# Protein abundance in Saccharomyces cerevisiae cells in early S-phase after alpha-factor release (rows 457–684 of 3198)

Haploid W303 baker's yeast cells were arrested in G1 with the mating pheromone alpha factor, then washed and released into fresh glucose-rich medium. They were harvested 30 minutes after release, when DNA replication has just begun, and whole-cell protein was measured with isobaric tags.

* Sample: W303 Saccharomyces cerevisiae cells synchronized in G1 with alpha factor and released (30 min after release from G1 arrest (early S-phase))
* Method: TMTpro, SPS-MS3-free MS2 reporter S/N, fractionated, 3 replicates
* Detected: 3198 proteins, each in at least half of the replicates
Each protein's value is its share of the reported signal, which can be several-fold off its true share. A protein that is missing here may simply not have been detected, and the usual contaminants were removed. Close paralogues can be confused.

457. HOM2 (Aspartate-semialdehyde dehydrogenase) — 0.055%
458. FPR4 (FK506-binding protein 4) — 0.055%
459. STF1 (F(1)-ATPase inhibitor STF1, mitochondrial) — 0.054%
460. BUG1 (Binder of USO1 and GRH1 protein 1) — 0.054%
461. PRP45 (Pre-mRNA-processing protein 45) — 0.054%
462. TOD6 (Transcriptional regulatory protein TOD6) — 0.054%
463. GCN1 (eIF-2-alpha kinase activator GCN1) — 0.054%
464. REG1 (Resistance to glucose repression protein 1) — 0.054%
465. MET17 (Homocysteine/cysteine synthase) — 0.054%
466. ARC15 (Actin-related protein 2/3 complex subunit 5) — 0.054%
467. DDP1 (Diphosphoinositol polyphosphate phosphohydrolase DDP1) — 0.054%
468. QCR10 (Cytochrome b-c1 complex subunit 10, mitochondrial) — 0.054%
469. FKS1 (1,3-beta-glucan synthase component FKS1) — 0.053%
470. MGM101 (Mitochondrial genome maintenance protein MGM101) — 0.053%
471. COR1 (Cytochrome b-c1 complex subunit 1, mitochondrial) — 0.053%
472. GUA1 (GMP synthase [glutamine-hydrolyzing]) — 0.053%
473. KGD2 (Dihydrolipoyllysine-residue succinyltransferase component of 2-oxoglutarate dehydrogenase complex, mitochondrial) — 0.053%
474. RPS29A (Small ribosomal subunit protein uS14A) — 0.053%
475. TYS1 (Tyrosine--tRNA ligase, cytoplasmic) — 0.053%
476. SSA1 (Heat shock protein SSA1) — 0.053%
477. MEU1 (S-methyl-5'-thioadenosine phosphorylase) — 0.053%
478. LSB1 (LAS seventeen-binding protein 1) — 0.052%
479. ETR1 (Enoyl-[acyl-carrier-protein] reductase, mitochondrial) — 0.052%
480. GRX1 (Glutaredoxin-1) — 0.052%
481. RPA49 (DNA-directed RNA polymerase I subunit RPA49) — 0.052%
482. CYC3 (Holocytochrome-c synthase) — 0.052%
483. RNR4 (Ribonucleoside-diphosphate reductase small chain 2) — 0.052%
484. PRE8 (Proteasome subunit alpha type-2) — 0.052%
485. LYS12 (Homoisocitrate dehydrogenase, mitochondrial) — 0.052%
486. CBF1 (Centromere-binding protein 1) — 0.052%
487. PAF1 (RNA polymerase II-associated protein 1) — 0.052%
488. RPC53 (DNA-directed RNA polymerase III subunit RPC4) — 0.051%
489. MRP20 (Large ribosomal subunit protein uL23m) — 0.051%
490. YMR226C (NADP-dependent 3-hydroxy acid dehydrogenase) — 0.051%
491. YMR315W (Uncharacterized protein YMR315W) — 0.051%
492. TIM12 (Mitochondrial import inner membrane translocase subunit TIM12) — 0.051%
493. SML1 (Ribonucleotide reductase inhibitor protein SML1) — 0.051%
494. DYN2 (Dynein light chain 1, cytoplasmic) — 0.051%
495. URA1 (Dihydroorotate dehydrogenase (fumarate)) — 0.05%
496. TIF11 (Eukaryotic translation initiation factor 1A) — 0.05%
497. PRE9 (Proteasome subunit alpha type-3) — 0.05%
498. FMP46 (Putative redox protein FMP46, mitochondrial) — 0.05%
499. DUT1 (Deoxyuridine 5'-triphosphate nucleotidohydrolase) — 0.05%
500. PRM3 (Pheromone-regulated membrane protein 3) — 0.05%
501. RPC10 (DNA-directed RNA polymerases I, II, and III subunit RPABC4) — 0.05%
502. MRPS35 (Small ribosomal subunit protein mS45) — 0.05%
503. PEP4 (Saccharopepsin) — 0.05%
504. TUF1 (Elongation factor Tu, mitochondrial) — 0.049%
505. RKI1 (Ribose-5-phosphate isomerase) — 0.049%
506. CDC48 (Cell division control protein 48) — 0.049%
507. TSA1 (Peroxiredoxin TSA1) — 0.049%
508. UBC9 (SUMO-conjugating enzyme UBC9) — 0.049%
509. PUB1 (Nuclear and cytoplasmic polyadenylated RNA-binding protein PUB1) — 0.049%
510. MRPS8 (Small ribosomal subunit protein uS8m) — 0.049%
511. GON7 (EKC/KEOPS complex subunit GON7) — 0.048%
512. STB3 (Protein STB3) — 0.048%
513. NOP56 (Nucleolar protein 56) — 0.048%
514. LCP5 (U3 small nucleolar ribonucleoprotein protein LCP5) — 0.048%
515. DPB4 (DNA polymerase epsilon subunit D) — 0.048%
516. RPE1 (Ribulose-phosphate 3-epimerase) — 0.048%
517. MRP8 (Uncharacterized protein MRP8) — 0.048%
518. YLR361C-A (Uncharacterized protein YLR361C-A) — 0.048%
519. PEX19 (Peroxisomal membrane protein import receptor PEX19) — 0.048%
520. MTC1 (Maintenance of telomere capping protein 1) — 0.048%
521. LSM4 (LSM complex subunit LSM4) — 0.048%
522. RPS1A (Small ribosomal subunit protein eS1A) — 0.048%
523. SSS1 (Protein transport protein SSS1) — 0.048%
524. LSC1 (Succinate--CoA ligase [ADP-forming] subunit alpha, mitochondrial) — 0.047%
525. RPO26 (DNA-directed RNA polymerases I, II, and III subunit RPABC2) — 0.047%
526. MDH3 (Malate dehydrogenase, peroxisomal) — 0.047%
527. SRP21 (Signal recognition particle subunit SRP21) — 0.047%
528. SAS10 (Something about silencing protein 10) — 0.047%
529. CIT1 (Citrate synthase, mitochondrial) — 0.046%
530. HSP42 (Heat shock protein 42) — 0.046%
531. ILS1 (Isoleucine--tRNA ligase, cytoplasmic) — 0.046%
532. MRPL23 (Large ribosomal subunit protein uL13m) — 0.046%
533. YDL124W (NADPH-dependent alpha-keto amide reductase) — 0.046%
534. RIM1 (Single-stranded DNA-binding protein RIM1, mitochondrial) — 0.046%
535. TCO89 (Target of rapamycin complex 1 subunit TCO89) — 0.046%
536. SDO1 (Ribosome maturation protein SDO1) — 0.046%
537. SUP35 (Eukaryotic peptide chain release factor GTP-binding subunit) — 0.046%
538. SEC53 (Phosphomannomutase) — 0.046%
539. PRX1 (Peroxiredoxin PRX1, mitochondrial) — 0.046%
540. HXK1 (Hexokinase-1) — 0.046%
541. HSP104 (Heat shock protein 104) — 0.045%
542. RRP17 (Ribosomal RNA-processing protein 17) — 0.045%
543. SSP120 (Protein SSP120) — 0.045%
544. HYR1 (Glutathione peroxidase-like peroxiredoxin HYR1) — 0.045%
545. TOM70 (Mitochondrial import receptor subunit TOM70) — 0.045%
546. MXR1 (Peptide methionine sulfoxide reductase) — 0.045%
547. RRF1 (Ribosome-recycling factor, mitochondrial) — 0.045%
548. NBA1 (Protein NBA1) — 0.045%
549. FUN12 (Eukaryotic translation initiation factor 5B) — 0.045%
550. MRPL20 (Large ribosomal subunit protein mL58) — 0.045%
551. KRI1 (Protein KRI1) — 0.045%
552. MRT4 (Ribosome assembly factor MRT4) — 0.045%
553. DED1 (ATP-dependent RNA helicase DED1) — 0.044%
554. NUC1 (Mitochondrial nuclease) — 0.044%
555. YDR239C (Uncharacterized protein YDR239C) — 0.044%
556. MRPL25 (Large ribosomal subunit protein mL59) — 0.044%
557. SAM1 (S-adenosylmethionine synthase 1) — 0.044%
558. PHO3 (Constitutive acid phosphatase) — 0.044%
559. CDC3 (Cell division control protein 3) — 0.044%
560. RRP15 (Ribosomal RNA-processing protein 15) — 0.044%
561. GIM3 (Prefoldin subunit 4) — 0.044%
562. MRPS28 (Small ribosomal subunit protein uS15m) — 0.043%
563. PSP2 (Protein PSP2) — 0.043%
564. ACF4 (Assembly-complementing factor 4) — 0.043%
565. RPS31 (Ubiquitin-ribosomal protein eS31 fusion protein) — 0.043%
566. TAF9 (SAGA complex/transcription factor TFIID complex subunit TAF9) — 0.043%
567. VHS2 (Protein VHS2) — 0.043%
568. QCR6 (Cytochrome b-c1 complex subunit 6, mitochondrial) — 0.043%
569. YNL108C (Uncharacterized protein YNL108C) — 0.043%
570. UTP7 (U3 small nucleolar RNA-associated protein 7) — 0.043%
571. FPR3 (Peptidyl-prolyl cis-trans isomerase) — 0.043%
572. CWP1 (Cell wall protein CWP1) — 0.043%
573. PRE10 (Probable proteasome subunit alpha type-7) — 0.042%
574. HBT1 (Protein HBT1) — 0.042%
575. GLN4 (Glutamine--tRNA ligase) — 0.042%
576. MAP1 (Methionine aminopeptidase 1) — 0.042%
577. MRPL11 (Large ribosomal subunit protein uL10m) — 0.042%
578. MRPL36 (Large ribosomal subunit protein bL31m) — 0.042%
579. HTB2 (Histone H2B.2) — 0.042%
580. ARX1 (Probable metalloprotease ARX1) — 0.042%
581. CCS1 (Superoxide dismutase 1 copper chaperone) — 0.042%
582. TMA16 (Translation machinery-associated protein 16) — 0.042%
583. TUP1 (General transcriptional corepressor TUP1) — 0.042%
584. SEC14 (SEC14 cytosolic factor) — 0.042%
585. RDI1 (Rho GDP-dissociation inhibitor) — 0.042%
586. YHR138C (Uncharacterized protein YHR138C) — 0.041%
587. RTT102 (Regulator of Ty1 transposition protein 102) — 0.041%
588. MVD1 (Diphosphomevalonate decarboxylase) — 0.041%
589. LSM6 (LSM complex subunit LSM6) — 0.041%
590. CCT2 (T-complex protein 1 subunit beta) — 0.041%
591. CKS1 (Cyclin-dependent kinases regulatory subunit) — 0.041%
592. PRO3 (Pyrroline-5-carboxylate reductase) — 0.041%
593. CWC24 (Pre-mRNA-splicing factor CWC24) — 0.041%
594. TY1B-OL (Transposon Ty1-OL Gag-Pol polyprotein) — 0.041%
595. CSE2 (Mediator of RNA polymerase II transcription subunit 9) — 0.041%
596. MIS1 (C-1-tetrahydrofolate synthase, mitochondrial) — 0.041%
597. MRPL39 (Large ribosomal subunit protein bL33m) — 0.041%
598. PXR1 (Protein PXR1) — 0.04%
599. BEM3 (GTPase-activating protein BEM3) — 0.04%
600. FYV8 (Protein FYV8) — 0.04%
601. DAP1 (Damage response protein 1) — 0.04%
602. SDH1 (Succinate dehydrogenase [ubiquinone] flavoprotein subunit, mitochondrial) — 0.04%
603. ATX1 (Copper chaperone ATX1) — 0.04%
604. IMP3 (U3 small nucleolar ribonucleoprotein protein IMP3) — 0.04%
605. FRS1 (Phenylalanine--tRNA ligase beta subunit) — 0.04%
606. PET9 (ADP,ATP carrier protein 2) — 0.04%
607. SRO9 (RNA-binding protein SRO9) — 0.039%
608. ARG1 (Argininosuccinate synthase) — 0.039%
609. CIS3 (Cell wall mannoprotein CIS3) — 0.039%
610. IDP1 (Isocitrate dehydrogenase [NADP], mitochondrial) — 0.039%
611. CLU1 (Clustered mitochondria protein 1) — 0.039%
612. PHB1 (Prohibitin-1) — 0.039%
613. ATP17 (ATP synthase subunit f, mitochondrial) — 0.039%
614. YMR124W (Uncharacterized protein YMR124W) — 0.039%
615. FCY1 (Cytosine deaminase) — 0.039%
616. NTF2 (Nuclear transport factor 2) — 0.039%
617. YDR115W (Large ribosomal subunit protein bL34m) — 0.039%
618. DIG1 (Down-regulator of invasive growth 1) — 0.039%
619. ATP15 (ATP synthase subunit epsilon, mitochondrial) — 0.039%
620. YBR085C-A (Uncharacterized protein YBR085C-A) — 0.039%
621. NPL6 (Chromatin structure-remodeling complex subunit RSC7) — 0.039%
622. CPA2 (Carbamoyl phosphate synthase arginine-specific large chain) — 0.038%
623. SYF2 (Pre-mRNA-splicing factor SYF2) — 0.038%
624. VPS60 (Vacuolar protein-sorting-associated protein 60) — 0.038%
625. MRPL9 (Large ribosomal subunit protein uL3m) — 0.038%
626. YDR341C (Arginine--tRNA ligase, cytoplasmic) — 0.038%
627. RIB1 (GTP cyclohydrolase-2) — 0.038%
628. LRP1 (Exosome complex protein LRP1) — 0.038%
629. DED81 (Asparagine--tRNA ligase, cytoplasmic) — 0.038%
630. RPT6 (26S proteasome regulatory subunit 8 homolog) — 0.038%
631. PEX25 (Peroxisomal membrane protein PEX25) — 0.038%
632. ABP140 (tRNA(Thr) (cytosine(32)-N(3))-methyltransferase) — 0.038%
633. TFG1 (Transcription initiation factor IIF subunit alpha) — 0.037%
634. CDC37 (Hsp90 co-chaperone Cdc37) — 0.037%
635. MDY2 (Ubiquitin-like protein MDY2) — 0.037%
636. LYS4 (Homoaconitase, mitochondrial) — 0.037%
637. UMP1 (Proteasome maturation factor UMP1) — 0.037%
638. ARO3 (Phospho-2-dehydro-3-deoxyheptonate aldolase, phenylalanine-inhibited) — 0.037%
639. PET123 (Small ribosomal subunit protein mS26) — 0.037%
640. OM45 (Mitochondrial outer membrane protein OM45) — 0.037%
641. ASM4 (Nucleoporin ASM4) — 0.037%
642. COX12 (Cytochrome c oxidase subunit 12, mitochondrial) — 0.037%
643. RRP5 (rRNA biogenesis protein RRP5) — 0.037%
644. RPT1 (26S proteasome regulatory subunit 7 homolog) — 0.037%
645. GIS2 (Zinc finger protein GIS2) — 0.036%
646. COX7 (Cytochrome c oxidase subunit 7, mitochondrial) — 0.036%
647. BUL1 (Ubiquitin ligase-binding protein BUL1) — 0.036%
648. YCR087C-A (UPF0743 protein YCR087C-A) — 0.036%
649. RPC40 (DNA-directed RNA polymerases I and III subunit RPAC1) — 0.036%
650. GAS3 (Probable 1,3-beta-glucanosyltransferase GAS3) — 0.036%
651. PUS4 (tRNA pseudouridine synthase 4) — 0.036%
652. MOT3 (Transcriptional activator/repressor MOT3) — 0.036%
653. NSA2 (Ribosome biogenesis protein NSA2) — 0.036%
654. RSM27 (Small ribosomal subunit protein mS33) — 0.036%
655. RPP1A (Large ribosomal subunit protein P1A) — 0.036%
656. MRPL33 (Large ribosomal subunit protein uL30m) — 0.035%
657. SHE3 (SWI5-dependent HO expression protein 3) — 0.035%
658. ASK10 (Activator of SKN7 protein 10) — 0.035%
659. MIC19 (MICOS complex subunit MIC19) — 0.035%
660. MRPL16 (Large ribosomal subunit protein uL16m) — 0.035%
661. HUB1 (Ubiquitin-like modifier HUB1) — 0.035%
662. ATP19 (ATP synthase subunit K, mitochondrial) — 0.035%
663. ADH6 (NADP-dependent alcohol dehydrogenase 6) — 0.035%
664. YHR020W (Putative proline--tRNA ligase YHR020W) — 0.035%
665. ATP4 (ATP synthase subunit 4, mitochondrial) — 0.035%
666. GLR1 (Glutathione reductase) — 0.035%
667. YCP4 (Flavoprotein-like protein YCP4) — 0.035%
668. CNS1 (Hsp70/Hsp90 co-chaperone CNS1) — 0.035%
669. PDX3 (Pyridoxamine 5'-phosphate oxidase) — 0.035%
670. RPS29B (Small ribosomal subunit protein uS14B) — 0.035%
671. PYC2 (Pyruvate carboxylase 2) — 0.034%
672. SEC31 (Protein transport protein SEC31) — 0.034%
673. RIP1 (Cytochrome b-c1 complex subunit Rieske, mitochondrial) — 0.034%
674. MES1 (Methionine--tRNA ligase, cytoplasmic) — 0.034%
675. YHR097C (Uncharacterized protein YHR097C) — 0.034%
676. HAM1 (Inosine triphosphate pyrophosphatase) — 0.034%
677. VMA7 (V-type proton ATPase subunit F) — 0.034%
678. ARO1 (Pentafunctional AROM polypeptide) — 0.034%
679. PYP1 (Polyol phosphate phosphatase PYP1) — 0.034%
680. HPC2 (Histone promoter control protein 2) — 0.034%
681. TIM10 (Mitochondrial import inner membrane translocase subunit TIM10) — 0.034%
682. DLD3 (D-2-hydroxyglutarate--pyruvate transhydrogenase DLD3) — 0.034%
683. TOM22 (Mitochondrial import receptor subunit TOM22) — 0.033%
684. GCV3 (Glycine cleavage system H protein, mitochondrial) — 0.033%